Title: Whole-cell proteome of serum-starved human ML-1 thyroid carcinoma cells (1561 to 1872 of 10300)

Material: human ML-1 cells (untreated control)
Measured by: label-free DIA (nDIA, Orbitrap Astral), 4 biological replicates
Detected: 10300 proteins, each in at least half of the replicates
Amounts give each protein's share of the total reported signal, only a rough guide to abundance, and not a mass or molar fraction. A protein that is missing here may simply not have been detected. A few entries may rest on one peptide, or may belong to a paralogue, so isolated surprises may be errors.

gene	share (ppm)	found in
BET1	100	4/4
LONP1	100	4/4
PRRC2C	100	4/4
IFIT1	100	4/4
NDUFAF2	100	4/4
ATP6AP2	100	4/4
NT5C2	100	4/4
NDUFS8	100	4/4
CSNK2A2	100	4/4
ATP6V1E1	100	4/4
EEA1	100	4/4
PITRM1	100	4/4
MTHFD1L	100	4/4
SPAG9	100	4/4
TOMM34	100	4/4
SF3B4	100	4/4
SART3	100	4/4
NEMF	100	4/4
CLPX	100	4/4
GBE1	100	4/4
PRPF4	100	4/4
CHRAC1	100	4/4
SDCBP	100	4/4
KPNA6	100	4/4
DHRS7	100	4/4
LPCAT2	100	4/4
ALCAM	100	4/4
PSMG1	100	4/4
SH3GLB1	100	4/4
TOMM70	100	4/4
ZC3HAV1	100	4/4
PSPH	100	4/4
GSDMD	100	4/4
SMARCC1	100	4/4
RDH11	100	4/4
ME1	100	4/4
DNAJC3	100	4/4
PYGL	100	4/4
NAA50	100	4/4
DIS3	100	4/4
DCTPP1	100	4/4
TNS3	100	4/4
COX6B1	100	4/4
PC	100	4/4
NIPSNAP2	100	4/4
HINT2	100	4/4
REXO2	100	4/4
NDUFB1	100	4/4
NAE1	100	4/4
GRWD1	100	4/4
MSH2	100	4/4
SCCPDH	100	4/4
GORASP2	100	4/4
ATL3	99	4/4
TOMM20	99	4/4
DPP3	99	4/4
USP7	99	4/4
NUP205	99	4/4
ACOT9	99	4/4
CPPED1	99	4/4
GSTM3	99	4/4
RRS1	99	4/4
P3H1	99	4/4
GALNT7	99	4/4
AMPD2	99	4/4
PCYOX1	99	4/4
NUP155	99	4/4
NDUFS5	99	4/4
NDUFS2	99	4/4
UBFD1	99	4/4
CPSF3	99	4/4
RABL6	99	4/4
ERLIN1	98	4/4
CAB39	98	4/4
B2M	98	4/4
ACOX1	98	4/4
RRM2	98	4/4
GNPDA1	98	4/4
M6PR	98	4/4
CIAO1	98	4/4
GLRX5	98	4/4
TMEM97	98	4/4
FN1	98	4/4
ARMC1	98	4/4
CAMK2D	98	4/4
PML	97	4/4
UFC1	97	4/4
GPS1	97	4/4
STIM1	97	4/4
CHCHD2	97	4/4
MYEF2	97	4/4
SNX2	97	4/4
UBXN1	97	4/4
EIF2B5	97	4/4
AP3B2	97	4/4
NDUFB9	97	4/4
GFM1	97	4/4
HAGH	96	4/4
KLC2	96	4/4
FKBP11	96	4/4
HSPA12A	96	4/4
PDXDC1	96	4/4
HERC4	96	4/4
MTAP	96	4/4
GLYR1	96	4/4
ACTL6B	96	4/4
GLRX	96	4/4
PADI2	96	4/4
ABCC1	96	4/4
AGL	96	4/4
CCAR1	96	4/4
OPA1	96	4/4
GRSF1	96	4/4
PPP3CB	96	4/4
POLE3	96	4/4
SEPTIN10	95	4/4
GLTP	95	4/4
CPOX	95	4/4
FIP1L1	95	4/4
CTPS2	95	4/4
PIR	95	4/4
MAPK1IP1L	95	4/4
SMU1	95	4/4
FHOD1	95	4/4
VASP	95	4/4
ALDH1B1	95	4/4
ARMCX3	95	4/4
YTHDF3	95	4/4
CHMP3	94	4/4
DNPEP	94	4/4
SH3KBP1	94	4/4
MCU	94	4/4
NDUFB11	94	4/4
DNAJC10	94	4/4
THEM6	94	4/4
SLC12A2	94	4/4
NDUFV1	94	4/4
OSGEP	94	4/4
CTBP1	94	4/4
PDCD4	94	4/4
CD2BP2	94	4/4
PGP	94	4/4
SEPHS1	94	4/4
HSDL2	94	4/4
PDPR	93	4/4
SNCA	93	4/4
RCN2	93	4/4
POLDIP3	93	4/4
PUS1	93	4/4
CELF2	93	4/4
GNPNAT1	93	4/4
NUP98	93	4/4
TMED5	93	4/4
PEF1	93	4/4
PPP5C	93	4/4
SLC30A7	93	4/4
PURA	93	4/4
PQBP1	93	4/4
GTPBP4	93	4/4
GYS1	92	4/4
CKAP5	92	4/4
NCLN	92	4/4
H3C15	92	4/4
CAP2	92	4/4
ATP6V1C1	92	4/4
CD63	92	4/4
MTREX	92	4/4
PRKAG1	92	4/4
CDK2	92	4/4
RHOG	92	4/4
RHOT2	92	4/4
AP3M1	92	4/4
TM9SF4	92	4/4
TRIP13	92	4/4
COA6	92	4/4
MRPL45	92	4/4
SMC1A	91	4/4
LUC7L3	91	4/4
CHP1	91	4/4
SYPL1	91	4/4
NUP153	91	4/4
FXN	91	4/4
CYRIA	91	4/4
ABHD12	91	4/4
LXN	91	4/4
SAFB	91	4/4
EMC2	90	4/4
SRRM1	90	4/4
DDX60	90	4/4
KRT14	90	4/4
ZRANB2	90	4/4
MRPL14	90	4/4
SCRIB	90	4/4
CRK	90	4/4
PPIL1	90	4/4
GCLC	90	4/4
BAZ1B	90	4/4
METAP1	90	4/4
DDX46	90	4/4
MRPL38	90	4/4
ASS1	90	4/4
DHCR7	90	4/4
RALA	90	4/4
RAE1	89	4/4
LANCL1	89	4/4
RTCA	89	4/4
IGBP1	89	4/4
PREP	89	4/4
EIF2A	89	4/4
RNF213	89	4/4
FAM114A1	89	4/4
LLPH	89	4/4
ARFGAP1	89	4/4
BROX	89	4/4
SYAP1	89	4/4
GMPR2	88	4/4
SUCLG2	88	4/4
GPRC5A	88	4/4
TMED4	88	4/4
COL6A1	88	4/4
PAK1	88	4/4
SUMO1	88	4/4
LARP4	88	4/4
STT3B	88	4/4
HSPBP1	88	4/4
CAVIN2	88	4/4
OASL	88	4/4
SMNDC1	88	4/4
P4HA2	88	4/4
MAP1LC3B2/MAP1LC3B	88	4/4
PRPF31	88	4/4
CDIPT	88	4/4
SACM1L	88	4/4
LPP	88	4/4
ERBB4	87	4/4
VPS4B	87	4/4
DCTN1	87	4/4
MAOA	87	4/4
STX12	87	4/4
IST1	87	4/4
GMPPB	87	4/4
HNRNPLL	87	4/4
TMEM126A	87	4/4
DYNC1LI1	87	4/4
FUBP3	87	4/4
KIF2A	87	4/4
ARMT1	87	4/4
SCPEP1	87	4/4
ABHD10	86	4/4
EXOSC9	86	4/4
PLBD2	86	4/4
MSH6	86	4/4
TSFM	86	4/4
SLC25A12	86	4/4
PAIP1	86	4/4
GALM	86	4/4
RBBP9	86	4/4
PPP1R10	86	4/4
PPIE	86	4/4
PPP3R1	86	4/4
MRPL58	86	4/4
SCAMP1	86	4/4
TP53RK	86	4/4
CSTF2T	86	4/4
TBL2	86	4/4
YIPF5	85	4/4
CHORDC1	85	4/4
ABHD14B	85	4/4
NIP7	85	4/4
PTK7	85	4/4
DNPH1	85	4/4
NAA15	85	4/4
CDV3	85	4/4
NMT2	85	4/4
ENOPH1	85	4/4
RPS6KA3	85	4/4
AFAP1L2	85	4/4
NME3	85	4/4
SIX5	85	4/4
TP53I3	85	4/4
SYNGR2	85	4/4
MAP4K1	85	3/4
HIBCH	85	4/4
SNRPC	85	4/4
PPIC	85	4/4
CCDC6	85	4/4
SERPINB1	85	4/4
HEXA	84	4/4
PFDN4	84	4/4
FAM98A	84	4/4
ACACA	84	4/4
MTCH1	84	4/4
EMC7	84	4/4
PPM1F	84	4/4
MIX23	84	4/4
NUMA1	84	4/4
TOMM6	84	4/4
SEPTIN8	84	4/4
MRPS2	84	4/4
SYNGR1	84	4/4
PIN4	84	4/4
NDUFB8	84	4/4
STXBP3	83	4/4
MTOR	83	4/4
TMEM263	83	4/4
RIDA	83	4/4
UBA3	83	4/4
CTNNBL1	83	4/4
MAPK14	83	4/4
ATXN7L3B	83	4/4
WDR26	83	4/4
STOM	83	4/4